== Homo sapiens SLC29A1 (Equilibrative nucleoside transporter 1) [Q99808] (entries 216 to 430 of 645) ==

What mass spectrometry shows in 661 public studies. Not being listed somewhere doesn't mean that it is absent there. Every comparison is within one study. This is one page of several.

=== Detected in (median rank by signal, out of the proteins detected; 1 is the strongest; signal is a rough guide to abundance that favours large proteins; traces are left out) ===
* heart  no. 2600 of 4300 (2 studies, 2500 to 2700)
* hepatocytes  no. 2600 of 4500 (3 studies, 1600 to 2700)
* MKL-1 cells (Homo sapiens with Merkel cell polyomavirus)  no. 2400 of 3900 (1 study)
* H441 cells  no. 3400 of 7700 (2 studies, 3200 to 3700)
* KARPAS-45 cells  no. 2300 of 3400 (1 study)
* MDA-MB-468 cells  no. 3700 of 8800 (2 studies, 3000 to 4500)
* SW48 cells  no. 2300 of 3400 (1 study)
* LS1034 cells  no. 3600 of 7900 (1 study)
* skull  no. 2600 of 4200 (2 studies, 2000 to 3200)
* HPNE cells  no. 2800 of 4900 (1 study)
* osteosarcoma cells  no. 3400 of 7100 (1 study)
* iPSC-derived myoblasts  no. 3100 of 5700 (1 study)
* PC-3 cells  no. 3400 of 7200 (6 studies, 2700 to 5800)
* induced neurons  no. 3500 of 7600 (3 studies, 2000 to 4700)
* EGI-1 cells  no. 3100 of 5800 (1 study)
* N/TERT-1 keratinocytes  no. 3400 of 6900 (1 study)
* QBI-293 cells  no. 3400 of 7000 (1 study)
* RPTEC/TERT1 cells  no. 2600 of 4000 (1 study)
* SK-MEL-147 cells  no. 3700 of 8000 (1 study)
* prostate cancer cells  no. 3800 of 8400 (2 studies, 3300 to 4200)
* U251 cells  no. 3400 of 6600 (2 studies, 3300 to 3400)
* JJN-3 cells  no. 3800 of 8400 (1 study)
* Huh7 cells (Homo sapiens with MERS coronavirus)  no. 3400 of 6900 (1 study)
* SW480 cells  no. 3500 of 6900 (7 studies, 1800 to 5500)
* pancreatic stellate cells  no. 2700 of 4200 (1 study)
* KM12SM cells  no. 3400 of 6700 (1 study)
* lung  no. 2700 of 4100 (2 studies, 1700 to 3700)
* HepAD38 cells  no. 2800 of 4400 (1 study)
* liver  no. 3200 of 5800 (8 studies, middle half 2700 to 3300)
* keratinocytes  no. 2900 of 4900 (1 study)
* THP-1 macrophages  no. 3100 of 5500 (3 studies, 2200 to 3600)
* right atrial appendage  no. 2600 of 3900 (1 study)
* hTERT RPE-1 cells  no. 3700 of 7800 (2 studies, 3300 to 4100)
* SIG-M5 cells  no. 3200 of 5800 (1 study)
* IGROV1 cells  no. 3000 of 5200 (1 study)
* SK-MEL-2 cells  no. 3400 of 6600 (1 study)
* LPS141 cells  no. 3500 of 6600 (1 study)
* adrenal gland  no. 3400 of 6300 (3 studies, 2100 to 3500)
* iPSC-derived neurons  no. 3700 of 7500 (4 studies, 2400 to 4600)
* A549 cells (Homo sapiens with Simian adenovirus Y25 with Severe acute respiratory syndrome coronavirus 2)  no. 3400 of 6400 (1 study)
* ES-2 cells  no. 3000 of 4800 (1 study)
* foreskin fibroblasts  no. 4100 of 9000 (1 study)
* 143B cells  no. 2900 of 4500 (1 study)
* Calu-3 cells  no. 3700 of 7400 (2 studies, 3000 to 4500)
* SNU-C5 cells (Homo sapiens with Escherichia coli)  no. 4100 of 9100 (1 study)
* iPSC-derived cortical neurons  no. 3000 of 4600 (1 study)
* heart left ventricle  no. 3600 of 6800 (2 studies, 2400 to 4700)
* anterior lens capsule  no. 3200 of 5500 (1 study)
* MRC-5 cells (Homo sapiens with Simian adenovirus Y25 with Severe acute respiratory syndrome coronavirus 2)  no. 3400 of 5900 (1 study)
* A375 cells  no. 3400 of 6100 (7 studies, 1500 to 6200)
* CaOV3 cells  no. 3100 of 5000 (1 study)
* Huh1 cells  no. 3400 of 5900 (2 studies, 2500 to 4300)
* THP-1 cells (Homo sapiens with Semliki Forest virus)  no. 3100 of 4900 (1 study)
* BT-549 cells  no. 3200 of 5200 (2 studies, 1900 to 4500)
* OVCAR-8 cells  no. 3600 of 6600 (1 study)
* SNU-C5 cells  no. 4000 of 8000 (1 study)
* KBM-7 cells  no. 3900 of 7500 (1 study)
* HEK293 Flp-In cells  no. 4100 of 8400 (1 study)
* SH-SY5Y cells  no. 4000 of 8000 (6 studies, 1900 to 4600)
* SET-2 cells  no. 3500 of 5900 (1 study)
* GP2d cells  no. 3700 of 6700 (1 study)
* stem cell-derived cerebral organoids  no. 3400 of 5600 (1 study)
* GAMG cells  no. 3900 of 7400 (1 study)
* NCI-H1975 cells  no. 4000 of 7900 (1 study)
* left ventricle  no. 3700 of 6700 (2 studies, 2900 to 4600)
* iPSC-derived endothelial cells  no. 3700 of 6700 (1 study)
* SK-OV-3 cells  no. 3200 of 4900 (1 study)
* H4 cells  no. 3300 of 5100 (1 study)
* DAOY cells  no. 3500 of 5900 (2 studies, 3000 to 4100)
* LNCaP cells  no. 3700 of 6300 (4 studies, 2200 to 4300)
* KM12 cells  no. 3800 of 6700 (1 study)
* MelJuSo cells  no. 3800 of 6700 (1 study)
* PL-21 cells  no. 3500 of 5700 (1 study)
* tumor pericytes  no. 3500 of 5600 (1 study)
* Caco-2 cells (Homo sapiens with Severe acute respiratory syndrome coronavirus 2)  no. 3700 of 6300 (2 studies, 3500 to 3900)
* AML cells  no. 3500 of 5700 (3 studies, 2500 to 3600)
* NALM-6 cells  no. 4200 of 8100 (1 study)
* MCF7 and T47D cells  no. 4100 of 7400 (1 study)
* liver spheroids  no. 3600 of 5900 (1 study)
* MOLT-4 cells  no. 3700 of 6100 (1 study)
* JeKo-1 cells  no. 3500 of 5500 (1 study)
* cerebral organoids  no. 3900 of 6800 (3 studies, 3500 to 5400)
* OVSAHO cells  no. 3400 of 5000 (1 study)
* pelvis  no. 3500 of 5400 (1 study)
* Mono-Mac-6 cells  no. 3700 of 6000 (1 study)
* U-87 MG cells  no. 4300 of 7900 (2 studies, 3700 to 4800)
* PSN1 cells  no. 4500 of 8900 (1 study)
* Caco-2 cells  no. 4100 of 7100 (2 studies, 3900 to 4200)
* KM12L4a cells  no. 3600 of 5600 (1 study)
* medulloblastoma  no. 4100 of 7200 (1 study)
* A549 cells (Homo sapiens with Human adenovirus C serotype 5)  no. 3700 of 5600 (1 study)
* SU.86.86 cells  no. 4300 of 7900 (1 study)
* bone marrow mesenchymal stem cells  no. 4100 of 7100 (1 study)
* HFF-1 cells (Homo sapiens with Human betaherpesvirus 5)  no. 3500 of 5100 (1 study)
* MRC-5 cells  no. 3800 of 5900 (1 study)
* prefrontal cortex  no. 4600 of 8500 (1 study)
* OCI-Ly1 cells  no. 4500 of 7900 (1 study)
* jejunal enteroids  no. 4200 of 6700 (1 study)
* Huh7 cells (Homo sapiens with SARS coronavirus)  no. 4100 of 6500 (1 study)
* peripheral blood AML blasts  no. 3800 of 5500 (1 study)
* Calu-3 cells (Homo sapiens with Severe acute respiratory syndrome coronavirus 2)  no. 4400 of 7400 (3 studies, 3300 to 4700)
* intestinal organoid monolayers (Homo sapiens with microbial community)  no. 4100 of 6300 (1 study)
* cultured adipocytes  no. 4000 of 6000 (1 study)
* RC-K8 cells  no. 4600 of 7800 (1 study)
* LM2 cells  no. 4400 of 7100 (1 study)
* exocrine pancreas  no. 4300 of 6700 (1 study)
* embryoid bodies  no. 5100 of 9500 (1 study)
* gastric cancer cell lines  no. 4600 of 7500 (1 study)
* HaCaT cells (Homo sapiens with Human alphaherpesvirus 1)  no. 4300 of 6600 (1 study)
* ovarian tumor  no. 4700 of 7700 (2 studies, 4000 to 5400)
* MEL202 R625G-DEG cells  no. 4800 of 7900 (1 study)
* SKOV3-IP1 cells  no. 4300 of 6300 (1 study)
* LNCaP AI cells  no. 4500 of 6700 (1 study)
* EBC-1 cells  no. 4600 of 7100 (1 study)
* BT-20 cells  no. 4900 of 8100 (1 study)
* TT cells  no. 5000 of 8100 (1 study)
* hepatic stellate cells  no. 4500 of 6400 (1 study)
* leukemic stem/progenitor cells  no. 5000 of 7800 (1 study)
* cancer cell lines  no. 4600 of 6600 (1 study)
* organotypic epidermis  no. 4700 of 6700 (1 study)
* mobilized peripheral blood CD34+ cells  no. 5300 of 8300 (1 study)
* iPSC-derived cardiac cells  no. 4800 of 6800 (1 study)
* T-ALL cells  no. 5000 of 7500 (1 study)
* kidney tubular epithelial cells  no. 5700 of 9200 (1 study)
* colon organoids  no. 5200 of 7500 (1 study)
* Mast97 cells  no. 5800 of 8700 (1 study)
* iPSC-derived macrophages  no. 6000 of 9100 (1 study)
* colorectal tumor  no. 7000 of 10000 (1 study)

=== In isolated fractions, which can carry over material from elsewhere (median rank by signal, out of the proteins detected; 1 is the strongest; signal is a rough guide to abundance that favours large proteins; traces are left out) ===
* BJAB cells, cell surface  no. 11 of 940 (1 study)
* ARH-77 cells, cell surface  no. 25 of 2500 (1 study)
* REH cells, cell surface  no. 27 of 2300 (1 study)
* T128 cells, cell surface  no. 32 of 2800 (1 study)
* RS4;11 cells, cell surface  no. 35 of 2600 (1 study)
* myeloma cell lines, cell surface  no. 21 of 850 (1 study)
* MIA PaCa-2 cells, cell surface  no. 34 of 1300 (1 study)
* EBV B lymphoblastoid cells, cell surface  no. 57 of 2700 (1 study)
* RPMI 8226 cells, cell surface  no. 66 of 2900 (2 studies, 47 to 85)
* B-ALL cell lines, cell surface  no. 34 of 750 (1 study)
* KOPN-8 cells, cell surface  no. 66 of 2100 (1 study)
* AMO-1 cells, cell surface  no. 77 of 2600 (3 studies, 70 to 190)
* retina, lysis buffer extract  no. 100 of 4400 (1 study)
* SEM cells, cell surface  no. 81 of 2400 (1 study)
* red blood cells, membranes  no. 56 of 1100 (1 study)
* BEL-1 cells, cell surface  no. 82 of 2300 (1 study)
* retina, RIPA buffer extract  no. 120 of 4600 (1 study)
* PANC-1 cells, cell surface  no. 68 of 1400 (1 study)
* BV-173 cells, cell surface  no. 91 of 2500 (1 study)
* L363 cells, cell surface  no. 100 of 3000 (1 study)
* P493-6 cells, membranes  no. 99 of 2700 (1 study)
* SH-SY5Y cells, cell surface  no. 99 of 2300 (1 study)
* 786-O cells, extracellular vesicles  no. 72 of 690 (1 study)
* SupT1 cells, virions (Homo sapiens with Human immunodeficiency virus 1)  no. 58 of 370 (1 study)
* MT-2 cells, extracellular vesicles (Homo sapiens with human T-lymphotropic virus 1)  no. 73 of 570 (1 study)
* OVCAR-8 cells, cell surface  no. 120 of 1300 (1 study)
* rhabdomyosarcoma cells, membranes  no. 240 of 4500 (1 study)
* C91/PL cells, virions (Homo sapiens with Human T-lymphotropic virus 1)  no. 160 of 2100 (1 study)
* PC-3 cells, extracellular vesicles  no. 100 of 830 (2 studies, 78 to 130)
* MCF10A cells, extracellular vesicles  no. 120 of 1000 (1 study)
* A549 cells, early endosomes (Homo sapiens with Influenza A virus)  no. 320 of 7400 (1 study)
* MDA-MB-231 cells, extracellular vesicles  no. 190 of 1900 (5 studies, 59 to 570)
* A549 cells, late endosomes (Homo sapiens with Influenza A virus)  no. 370 of 7200 (1 study)
* MM.1S cells, cell surface  no. 240 of 2900 (1 study)
* SUP-B15 cells, cell surface  no. 230 of 2300 (1 study)
* ARPE-19 cells, early endosomes  no. 240 of 2600 (1 study)
* induced pluripotent stem cells, mitochondria-enriched membranes  no. 290 of 3300 (1 study)
* Ewing sarcoma xenograft tumors, plasma membrane (Homo sapiens with Mus musculus)  no. 220 of 1800 (1 study)
* TOM-1 cells, cell surface  no. 250 of 2300 (1 study)
* THP-1 cells, cell surface  no. 130 of 540 (1 study)
* H1299 cells, extracellular vesicles  no. 140 of 640 (1 study)
* Jurkat cells, extracellular vesicles  no. 360 of 4100 (2 studies, 260 to 470)
* HCT116 cells, extracellular vesicles  no. 280 of 1800 (1 study)
* lung adenocarcinoma cell lines, membranes  no. 300 of 2200 (1 study)
* SK-OV-3 cells, extracellular vesicles  no. 220 of 1200 (1 study)
* HaCaT cells, cell surface  no. 220 of 1100 (1 study)
* ARPE-19 cells, extracellular vesicles  no. 300 of 1700 (1 study)
* HF-TERT fibroblasts, cell surface (Homo sapiens with human cytomegalovirus)  no. 300 of 1700 (1 study)
* plasma cells, cell surface  no. 450 of 3500 (1 study)
* HEK293T cells, lysosomes  no. 410 of 2600 (1 study)
* HT-1197 cells, amyloid fraction  no. 310 of 1500 (1 study)
* PANC-1 cells, extracellular vesicles  no. 420 of 2500 (1 study)
* ARPE-19 cells, late endosomes  no. 440 of 2400 (1 study)
* SHEP21N cells, membranes  no. 530 of 3200 (1 study)
* SW480 cells, extracellular vesicles  no. 460 of 2000 (1 study)
* pancreatic stellate cells, cell surface  no. 460 of 1800 (1 study)
* LoVo cells, extracellular vesicles  no. 500 of 2000 (1 study)
* HEK293 cells, mitochondria  no. 960 of 7000 (2 studies, 750 to 1200)
* HEK293F cells, cytosol  no. 660 of 2900 (1 study)
* HEK293T cells, extracellular vesicles  no. 580 of 2100 (3 studies, 540 to 720)
* PNT2 cells, membranes  no. 690 of 3000 (1 study)
* MOLM-14 cells, extracellular vesicles  no. 740 of 2800 (1 study)
* Expi293F cells, extracellular vesicles  no. 820 of 2900 (1 study)
* IMR-5 cells, plasma membrane  no. 1000 of 4500 (1 study)
* HEK293T cells, REEP5-positive ER membrane vesicles  no. 960 of 3700 (1 study)
* vascular smooth muscle cells, extracellular vesicles  no. 1000 of 3900 (1 study)
* LAPC-4 cells, extracellular vesicles  no. 1300 of 5600 (1 study)
* HCT116 cells, membranes  no. 1000 of 3800 (1 study)
* SH-SY5Y cells, plasma membrane  no. 1200 of 4600 (1 study)
* neuroblastoma xenograft, plasma membrane  no. 1200 of 4300 (1 study)
* HCT116 cells, nucleus  no. 1400 of 4700 (1 study)
* glioblastoma cells, mitochondria-associated membranes  no. 1700 of 7500 (1 study)

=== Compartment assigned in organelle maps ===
* plasma membrane  U2OS cells, HCC827 cells, NCI-H322 cells, U251 cells, HEK293 cells, A549 cells

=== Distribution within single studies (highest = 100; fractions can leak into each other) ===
* biliary tract cancer cell lines 100, soft tissue cancer cell lines 55, esophagus cancer cell lines 42, endometrium cancer cell lines 41, down to autonomic ganglia cancer cell lines 10
* HBMEC/ciB cells plasma membrane 100, hCMEC/D3 cells plasma membrane 73, HBMEC/ciB cells crude membranes 54, hCMEC/D3 cells crude membranes 43
* fractions of HEK293 cells: plasma membrane 100, crude membranes 16, whole 2, cytosol 1
* BT-549 cells 100, HCC1569 cells 85, LCC2 cells 79, HCC1187 cells 69, down to HCC70 cells 36
* HCC1143 cells 100, CAL-51 cells 72, HCC38 cells 50, BT-20 cells 48, down to MDA-MB-157 cells 35
* HCC2157 cells 100, BT-549 cells 94, MDA-MB-231 cells 82, HCC1599 cells 70, down to SUM185PE cells 23
* RKO cells 100, induced pluripotent stem cells 73, HT-29 cells 12
* embryonic stem cells 100, foreskin fibroblasts 58, embryoid bodies 43
* embryonic stem cells 100, embryoid bodies 49, foreskin fibroblasts 44
* REH cells cell surface 100, RS4;11 cells cell surface 45, EBV B lymphoblastoid cells cell surface 42, SEM cells cell surface 36, down to SUP-B15 cells cell surface 5
* SKM-1 cells 100, HL-60 cells 81, KG-1 cells 80, U-937 cells 59, down to MOLM-13 cells 5
* HPB-ALL cells 100, TANOUE cells 34, NALM-6 cells 28, ALL-SIL cells 28, down to COG-LL-355h cells 7
* KYSE-270 cells 100, COR-L24 cells 97, SU.86.86 cells 51, TT cells 34
* induced pluripotent stem cells 100, HUVEC 40, iPSC-derived endothelial cells 5